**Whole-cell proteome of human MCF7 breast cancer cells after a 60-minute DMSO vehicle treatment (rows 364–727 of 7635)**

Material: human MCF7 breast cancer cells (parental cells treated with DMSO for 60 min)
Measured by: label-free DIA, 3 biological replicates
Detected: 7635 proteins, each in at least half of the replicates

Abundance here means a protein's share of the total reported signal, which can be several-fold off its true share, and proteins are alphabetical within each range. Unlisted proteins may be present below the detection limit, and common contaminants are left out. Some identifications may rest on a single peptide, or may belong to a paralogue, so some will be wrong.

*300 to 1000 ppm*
Alanine--tRNA ligase, cytoplasmic (AARS1); 4-aminobutyrate aminotransferase, mitochondrial (ABAT); 3-ketoacyl-CoA thiolase, mitochondrial (ACAA2); Acetyl-CoA acetyltransferase, mitochondrial (ACAT1); Aconitate hydratase, mitochondrial (ACO2); Cytosolic acyl coenzyme A thioester hydrolase (ACOT7); Low molecular weight phosphotyrosine protein phosphatase (ACP1); Alpha-actinin-4 (ACTN4).
Actin-related protein 2 (ACTR2); Alcohol dehydrogenase class-3 (ADH5); Adenosine kinase (ADK); Proteasomal ubiquitin receptor ADRM1 (ADRM1); Aminoacyl tRNA synthase complex-interacting multifunctional protein 2 (AIMP2); Adenylate kinase 2, mitochondrial (AK2); Delta-1-pyrroline-5-carboxylate synthase (ALDH18A1); Acidic leucine-rich nuclear phosphoprotein 32 family member B (ANP32B).
AP-3 complex subunit beta-1 (AP3B1); Coatomer subunit delta (ARCN1); ADP-ribosylation factor-like protein 1 (ARL1); Actin-related protein 2/3 complex subunit 2 (ARPC2); Actin-related protein 2/3 complex subunit 3 (ARPC3); Sodium/potassium-transporting ATPase subunit alpha-1 (ATP1A1); Sarcoplasmic/endoplasmic reticulum calcium ATPase 2 (ATP2A2); ATP synthase F(0) complex subunit f, mitochondrial (ATP5MF).
ATP synthase peripheral stalk subunit b, mitochondrial (ATP5PB); ATP synthase peripheral stalk subunit OSCP, mitochondrial (ATP5PO); Mitotic checkpoint protein BUB3 (BUB3); eIF5-mimic protein 2 (BZW1); eIF5-mimic protein 1 (BZW2); Cullin-associated NEDD8-dissociated protein 1 (CAND1); Adenylyl cyclase-associated protein 1 (CAP1); Calpain-1 catalytic subunit (CAPN1).
F-actin-capping protein subunit beta (CAPZB); Carbonyl reductase [NADPH] 1 (CBR1); Chromobox protein homolog 3 (CBX3); Hsp90 co-chaperone Cdc37 (CDC37); Cyclin-dependent kinase 1 (CDK1); Protein CDV3 homolog (CDV3); Protein cholesin (CHLSN); Cold-inducible RNA-binding protein (CIRBP).
Bifunctional coenzyme A synthase (COASY); Catechol O-methyltransferase (COMT); Coatomer subunit beta' (COPB2); Coatomer subunit zeta-1 (COPZ1); Cystatin-B (CSTB); Cytochrome c1, heme protein, mitochondrial (CYC1); Aspartate--tRNA ligase, mitochondrial (DARS2); L-xylulose reductase (DCXR).
DNA damage-binding protein 1 (DDB1); Probable ATP-dependent RNA helicase DDX17 (DDX17); Spliceosome RNA helicase DDX39B (DDX39B); 2,4-dienoyl-CoA reductase [(3E)-enoyl-CoA-producing], mitochondrial (DECR1); Derlin-1 (DERL1); ATP-dependent RNA helicase DHX15 (DHX15); DnaJ homolog subfamily A member 1 (DNAJA1); Dipeptidyl peptidase 3 (DPP3).
Cytoplasmic dynein 1 heavy chain 1 (DYNC1H1); Enoyl-CoA hydratase, mitochondrial (ECHS1); Endothelial differentiation-related factor 1 (EDF1); Elongation factor 1-alpha 2 (EEF1A2); Eukaryotic translation initiation factor 2 subunit 2 (EIF2S2); Eukaryotic translation initiation factor 3 subunit A (EIF3A); Eukaryotic translation initiation factor 3 subunit D (EIF3D); Eukaryotic translation initiation factor 3 subunit F (EIF3F).
Eukaryotic translation initiation factor 3 subunit I (EIF3I); Eukaryotic translation initiation factor 4 gamma 1 (EIF4G1); Eukaryotic translation initiation factor 4H (EIF4H); Eukaryotic translation initiation factor 6 (EIF6); Elongin-B (ELOB); Alpha-endosulfine (ENSA); Epithelial cell adhesion molecule (EPCAM); Epiplakin (EPPK1).
Extended synaptotagmin-1 (ESYT1); Electron transfer flavoprotein subunit alpha, mitochondrial (ETFA); Ezrin (EZR); Phenylalanine--tRNA ligase alpha subunit (FARSA); Fructose-1,6-bisphosphatase 1 (FBP1); Farnesyl pyrophosphate synthase (FDPS); Flap endonuclease 1 (FEN1); Peptidyl-prolyl cis-trans isomerase FKBP1A (FKBP1A).
Peptidyl-prolyl cis-trans isomerase FKBP3 (FKBP3); Filamin-B (FLNB); Fragile X messenger ribonucleoprotein 1 (FMR1); RNA-binding protein FUS (FUS); Ras GTPase-activating protein-binding protein 1 (G3BP1); Galactokinase (GALK1); Stalled ribosome sensor GCN1 (GCN1); ATPase GET3 (GET3).
Glutamine--fructose-6-phosphate aminotransferase [isomerizing] 1 (GFPT1); Lactoylglutathione lyase (GLO1); Glutaredoxin-3 (GLRX3); Eukaryotic peptide chain release factor GTP-binding subunit ERF3A (GSPT1); Eukaryotic peptide chain release factor GTP-binding subunit ERF3B (GSPT2); Glutathione reductase, mitochondrial (GSR); General transcription factor II-I (GTF2I); GTP-binding protein 1 (GTPBP1).
Glycogenin-1 (GYG1); Histone H1.3 (H1-3); Very-long-chain (3R)-3-hydroxyacyl-CoA dehydratase 3 (HACD3); Trifunctional enzyme subunit alpha, mitochondrial (HADHA); Histidine--tRNA ligase, cytoplasmic (HARS1); Hepatoma-derived growth factor (HDGF); Adenosine 5'-monophosphoramidase HINT1 (HINT1); Signal peptide peptidase (HM13).
Heterogeneous nuclear ribonucleoprotein A0 (HNRNPA0); Heterogeneous nuclear ribonucleoprotein A1 (HNRNPA1); Heterogeneous nuclear ribonucleoprotein D0 (HNRNPD); Heterogeneous nuclear ribonucleoprotein H3 (HNRNPH3); Heterogeneous nuclear ribonucleoprotein L (HNRNPL); Peroxisomal multifunctional enzyme type 2 (HSD17B4); Putative heat shock protein HSP 90-beta-3 (HSP90AB3P); Putative heat shock protein HSP 90-beta 4 (HSP90AB4P).
Isoleucine--tRNA ligase, cytoplasmic (IARS1); Insulin-degrading enzyme (IDE); Isocitrate dehydrogenase [NAD] subunit alpha, mitochondrial (IDH3A); Isopentenyl-diphosphate Delta-isomerase 1 (IDI1); Interleukin enhancer-binding factor 3 (ILF3); Importin-4 (IPO4); Ras GTPase-activating-like protein IQGAP1 (IQGAP1); KH domain-containing, RNA-binding, signal transduction-associated protein 1 (KHDRBS1).
Lysosome-associated membrane glycoprotein 1 (LAMP1); Cytosol aminopeptidase (LAP3); Galectin-3-binding protein (LGALS3BP); Leukotriene A-4 hydrolase (LTA4H); Mitogen-activated protein kinase 3 (MAPK3); Microtubule-associated protein RP/EB family member 1 (MAPRE1); Matrin-3 (MATR3); DNA replication licensing factor MCM2 (MCM2).
DNA replication licensing factor MCM4 (MCM4); DNA replication licensing factor MCM5 (MCM5); DNA replication licensing factor MCM6 (MCM6); DNA replication licensing factor MCM7 (MCM7); Myb-binding protein 1A (MYBBP1A); Myosin regulatory light chain 12B (MYL12B/MYL12A); N-acetylneuraminate-9-phosphate synthase (NANS); NAD(P)H dehydrogenase [quinone] 1 (NQO1).
RNA cytosine C(5)-methyltransferase NSUN2 (NSUN2); Nuclear ubiquitous casein and cyclin-dependent kinase substrate 1 (NUCKS1); Cleavage and polyadenylation specificity factor subunit 5 (NUDT21); ADP-sugar pyrophosphatase (NUDT5); Ubiquitin thioesterase OTUB1 (OTUB1); Polyadenylate-binding protein 1 (PABPC1); Phosphoenolpyruvate carboxykinase [GTP], mitochondrial (PCK2); Pyruvate dehydrogenase E1 component subunit alpha, somatic form, mitochondrial (PDHA1).
Serine/threonine-protein phosphatase PGAM5, mitochondrial (PGAM5); Plectin (PLEC); Purine nucleoside phosphorylase (PNP); Peptidyl-prolyl cis-trans isomerase D (PPID); Serine/threonine-protein phosphatase 2A 65 kDa regulatory subunit A alpha isoform (PPP2R1A); Peroxiredoxin-4 (PRDX4); Protein arginine N-methyltransferase 5 (PRMT5); Peroxiredoxin-like 2A (PRXL2A).
Proteasome subunit alpha type-2 (PSMA2); Proteasome subunit beta type-3 (PSMB3); Proteasome subunit beta type-4 (PSMB4); Proteasome subunit beta type-5 (PSMB5); Proteasome subunit beta type-7 (PSMB7); 26S proteasome regulatory subunit 4 (PSMC1); 26S proteasome regulatory subunit 7 (PSMC2); 26S proteasome regulatory subunit 6A (PSMC3).
26S proteasome regulatory subunit 6B (PSMC4); 26S proteasome non-ATPase regulatory subunit 11 (PSMD11); 26S proteasome non-ATPase regulatory subunit 14 (PSMD14); 26S proteasome non-ATPase regulatory subunit 2 (PSMD2); 26S proteasome non-ATPase regulatory subunit 7 (PSMD7); 26S proteasome non-ATPase regulatory subunit 8 (PSMD8); Proteasome activator complex subunit 2 (PSME2); Poly(U)-binding-splicing factor PUF60 (PUF60).
Ras-related protein Rab-10 (RAB10); Ras-related C3 botulinum toxin substrate 1 (RAC1); RNA-binding protein 14 (RBM14); RNA-binding protein 8A (RBM8A); Ras and Rab interactor 1 (RIN1); Aminopeptidase B (RNPEP); Large ribosomal subunit protein eL36 (RPL36); Dolichyl-diphosphooligosaccharide--protein glycosyltransferase subunit 2 (RPN2).
Small ribosomal subunit protein uS19 (RPS15); Small ribosomal subunit protein eS27 (RPS27); Ribosomal protein S6 kinase beta-1 (RPS6KB1); Small ribosomal subunit protein uS2 (RPSA); Ribonucleoside-diphosphate reductase subunit M2 (RRM2); Protein S100-A13 (S100A13); Protein S100-A16 (S100A16); Signal peptidase complex catalytic subunit SEC11A (SEC11A).
Protein transport protein Sec24C (SEC24C); Septin-2 (SEPTIN2); Septin-9 (SEPTIN9); Splicing factor 3B subunit 1 (SF3B1); Splicing factor 3B subunit 3 (SF3B3); Mitochondrial 2-oxoglutarate/malate carrier protein (SLC25A11); ADP/ATP translocase 1 (SLC25A4); ADP/ATP translocase 3 (SLC25A6).
U5 small nuclear ribonucleoprotein 200 kDa helicase (SNRNP200); U2 small nuclear ribonucleoprotein A' (SNRPA1); Small nuclear ribonucleoprotein Sm D1 (SNRPD1); Small nuclear ribonucleoprotein E (SNRPE); Putative small nuclear ribonucleoprotein G-like protein 15 (SNRPGP15/SNRPG); Superoxide dismutase [Cu-Zn] (SOD1); Signal peptidase complex subunit 2 (SPCS2); Spectrin beta chain, non-erythrocytic 1 (SPTBN1).
Signal recognition particle 14 kDa protein (SRP14); Signal recognition particle 9 kDa protein (SRP9); Serine/arginine-rich splicing factor 6 (SRSF6); Lupus La protein (SSB); Single-stranded DNA-binding protein, mitochondrial (SSBP1); Translocon-associated protein subunit delta (SSR4); FACT complex subunit SSRP1 (SSRP1); Stomatin-like protein 2, mitochondrial (STOML2).
Protein SGT1 homolog (SUGT1); Sulfotransferase 2B1 (SULT2B1); Transmembrane emp24 domain-containing protein 10 (TMED10); Transmembrane emp24 domain-containing protein 9 (TMED9); Thioredoxin-related transmembrane protein 1 (TMX1); Mitochondrial import receptor subunit TOM40 homolog (TOMM40); DNA topoisomerase 1 (TOP1); Tumor protein D54 (TPD52L2).
Tropomyosin alpha-3 chain (TPM3); Translationally-controlled tumor protein (TPT1); Transformer-2 protein homolog beta (TRA2B); E3 ubiquitin/ISG15 ligase TRIM25 (TRIM25); Thioredoxin-like protein 1 (TXNL1); Splicing factor U2AF 35 kDa subunit (U2AF1); SUMO-conjugating enzyme UBC9 (UBE2I); NEDD8-conjugating enzyme Ubc12 (UBE2M).
Ubiquitin-conjugating enzyme E2 N (UBE2N); Cytochrome b-c1 complex subunit 9 (UQCR10); Cytochrome b-c1 complex subunit 1, mitochondrial (UQCRC1); Synaptic vesicle membrane protein VAT-1 homolog (VAT1); Tryptophan--tRNA ligase, cytoplasmic (WARS1); Methylosome protein WDR77 (WDR77); Tyrosine--tRNA ligase, cytoplasmic (YARS1); 14-3-3 protein gamma (YWHAG).

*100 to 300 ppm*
ATP-binding cassette sub-family E member 1 (ABCE1); ATP-binding cassette sub-family F member 1 (ABCF1); sn-1-specific diacylglycerol lipase ABHD11 (ABHD11); Alpha-actinin-1 (ACTN1); Apoptosis-inducing factor 1, mitochondrial (AIFM1); Aminoacyl tRNA synthase complex-interacting multifunctional protein 1 (AIMP1); Alpha-aminoadipic semialdehyde dehydrogenase (ALDH7A1); THO complex subunit 4 (ALYREF); Annexin A4 (ANXA4); Annexin A7 (ANXA7); AP-1 complex subunit gamma-1 (AP1G1); Acylamino-acid-releasing enzyme (APEH); Adipocyte plasma membrane-associated protein (APMAP); ADP-ribosylation factor 6 (ARF6); Transcription factor BTF3 (BTF3); Leukocyte surface antigen CD47 (CD47).
Ceramide synthase 2 (CERS2); COP9 signalosome complex subunit 3 (COPS3); Coronin-1C (CORO1C); Cytochrome c oxidase subunit 7A2, mitochondrial (COX7A2); Carnitine O-palmitoyltransferase 1, liver isoform (CPT1A); Cysteine and glycine-rich protein 1 (CSRP1); NADH-cytochrome b5 reductase 3 (CYB5R3); Dolichyl-diphosphooligosaccharide--protein glycosyltransferase subunit DAD1 (DAD1); DAZ-associated protein 1 (DAZAP1); D-dopachrome decarboxylase (DDT); Aspartyl aminopeptidase (DNPEP); Dolichol-phosphate mannosyltransferase subunit 1 (DPM1); Eukaryotic translation elongation factor 1 epsilon-1 (EEF1E1); Eukaryotic translation initiation factor 3 subunit H (EIF3H); Eukaryotic translation initiation factor 3 subunit L (EIF3L); Eukaryotic initiation factor 4A-II (EIF4A2).
Eukaryotic translation initiation factor 4E (EIF4E); Eukaryotic translation initiation factor 5 (EIF5); Eukaryotic translation initiation factor 5B (EIF5B); Bifunctional glutamate/proline--tRNA ligase (EPRS1); Far upstream element-binding protein 1 (FUBP1); Glycine--tRNA ligase (GARS1); Glutamine amidotransferase-like class 1 domain-containing protein 3, mitochondrial (GATD3); Glyoxalase domain-containing protein 4 (GLOD4); Guanine nucleotide-binding protein G(s) subunit alpha isoforms XLas (GNAS); Glycerol-3-phosphate dehydrogenase, mitochondrial (GPD2); Growth factor receptor-bound protein 2 (GRB2); General transcription factor 3C polypeptide 4 (GTF3C4); HEAT repeat-containing protein 6 (HEATR6); High mobility group protein B3 (HMGB3); Hypoxanthine-guanine phosphoribosyltransferase (HPRT1); Importin-7 (IPO7).
Integrin beta-1 (ITGB1); Jupiter microtubule associated homolog 2 (JPT2); Far upstream element-binding protein 2 (KHSRP); Leucine--tRNA ligase, cytoplasmic (LARS1); Acyl-protein thioesterase 1 (LYPLA1); Mitogen-activated protein kinase 1 (MAPK1); Methionine--tRNA ligase, cytoplasmic (MARS1); Methylcrotonoyl-CoA carboxylase beta chain, mitochondrial (MCCC2); LRP chaperone MESD (MESD); Small ribosomal subunit protein mS27 (MRPS27); Small ribosomal subunit protein mS34 (MRPS34); Metastasis-associated protein MTA2 (MTA2); Mitochondrial carrier homolog 2 (MTCH2); Diphosphomevalonate decarboxylase (MVD); Myosin-14 (MYH14); Unconventional myosin-Ic (MYO1C).
N-alpha-acetyltransferase 50 (NAA50); Nicotinamide phosphoribosyltransferase (NAMPT); NAD(P)H-hydrate epimerase (NAXE); NADH-ubiquinone oxidoreductase 75 kDa subunit, mitochondrial (NDUFS1); NADH dehydrogenase [ubiquinone] flavoprotein 1, mitochondrial (NDUFV1); 60S ribosomal export protein NMD3 (NMD3); Vesicle-fusing ATPase (NSF); Nuclear pore complex protein Nup93 (NUP93); Polyadenylate-binding protein 2 (PABPN1); Platelet-activating factor acetylhydrolase IB subunit alpha1 (PAFAH1B3); Programmed cell death protein 6 (PDCD6); Pyruvate dehydrogenase E1 component subunit beta, mitochondrial (PDHB); Na(+)/H(+) exchange regulatory cofactor NHE-RF3 (PDZK1); ATP-dependent 6-phosphofructokinase, liver type (PFKL); Polyribonucleotide nucleotidyltransferase 1, mitochondrial (PNPT1); NADPH--cytochrome P450 reductase (POR).
Inorganic pyrophosphatase 2, mitochondrial (PPA2); Protein phosphatase methylesterase 1 (PPME1); Glucosidase 2 subunit beta (PRKCSH); Pre-mRNA-processing factor 19 (PRPF19); 26S proteasome regulatory subunit 8 (PSMC5); 26S proteasome non-ATPase regulatory subunit 12 (PSMD12); 26S proteasome non-ATPase regulatory subunit 13 (PSMD13); Proteasome activator complex subunit 3 (PSME3); Tyrosine-protein phosphatase non-receptor type 1 (PTPN1); Pyrroline-5-carboxylate reductase 1, mitochondrial (PYCR1); Glutamine--tRNA ligase (QARS1); Ras-related protein Rab-14 (RAB14); Ras-related protein Rab-1A (RAB1A); RNA-binding protein 39 (RBM39); Receptor expression-enhancing protein 5 (REEP5); Ribosomal L1 domain-containing protein 1 (RSL1D1).
RNA-splicing ligase RtcB homolog (RTCB); Small COPII coat GTPase SAR1A (SAR1A); Vesicle-trafficking protein SEC22b (SEC22B); Septin-7 (SEPTIN7); Mitochondrial dicarboxylate carrier (SLC25A10); Solute carrier family 2, facilitated glucose transporter member 1 (SLC2A1); Sorting nexin-3 (SNX3); Signal recognition particle subunit SRP54 (SRP54); Dolichyl-diphosphooligosaccharide--protein glycosyltransferase subunit STT3A (STT3A); FACT complex subunit SPT16 (SUPT16H); Surfeit locus protein 4 (SURF4); Synaptogyrin-2 (SYNGR2); Tubulin-specific chaperone A (TBCA); Tubulin-folding cofactor B (TBCB); Ribosome quality control complex subunit TCF25 (TCF25); Calcium load-activated calcium channel (TMCO1).
Transmembrane protein 43 (TMEM43); Transportin-1 (TNPO1); E3 ubiquitin-protein ligase TRIM33 (TRIM33); Translin (TSN); Tubulin--tyrosine ligase-like protein 12 (TTLL12); Ubiquitin-conjugating enzyme E2 D3 (UBE2D3/UBE2D2); Ubiquitin-conjugating enzyme E2 L3 (UBE2L3); Ubiquitin-conjugating enzyme E2 T (UBE2T); Ubiquitin recognition factor in ER-associated degradation protein 1 (UFD1); UTP--glucose-1-phosphate uridylyltransferase (UGP2); Uridine 5'-monophosphate synthase (UMPS); Cytochrome b-c1 complex subunit 2, mitochondrial (UQCRC2); Ubiquitin carboxyl-terminal hydrolase 14 (USP14); Vesicle-associated membrane protein-associated protein A (VAPA); Valine--tRNA ligase (VARS1); Vinculin (VCL).
Non-selective voltage-gated ion channel VDAC3 (VDAC3); WD repeat-containing protein 1 (WDR1); Exportin-5 (XPO5); 14-3-3 protein eta (YWHAH).